== Met-Lys ==

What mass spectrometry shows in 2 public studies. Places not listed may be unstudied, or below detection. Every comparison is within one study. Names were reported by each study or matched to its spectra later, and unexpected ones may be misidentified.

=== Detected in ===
* cecal contents (Mus musculus) [1 study]
* cecal contents (Mus musculus with Eggerthella lenta) [1 study]
* large intestine contents (Mus musculus) [1 study]
* large intestine contents (Mus musculus with Eggerthella lenta) [1 study]
* small intestine contents (Mus musculus) [1 study]
* small intestine contents (Mus musculus with Eggerthella lenta) [1 study]
* small intestine lumen (microbial community with Homo sapiens) [1 study]
* stool (microbial community with Homo sapiens) [1 study]